# A0A0D3B1L8 – UTP--glucose-1-phosphate uridylyltransferase, Brassica oleracea

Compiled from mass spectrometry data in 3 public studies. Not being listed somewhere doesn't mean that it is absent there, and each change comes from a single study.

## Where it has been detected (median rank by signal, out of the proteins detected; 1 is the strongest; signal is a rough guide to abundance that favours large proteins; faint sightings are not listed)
fermented cabbage (microbial community with Brassica oleracea)  #240 of 1000 (1 study)
leaf  #940 of 5200 (1 study)

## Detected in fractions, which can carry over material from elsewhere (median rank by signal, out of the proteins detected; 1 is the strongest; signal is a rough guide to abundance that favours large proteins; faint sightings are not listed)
apoplast, extracellular vesicles  #170 of 890 (1 study)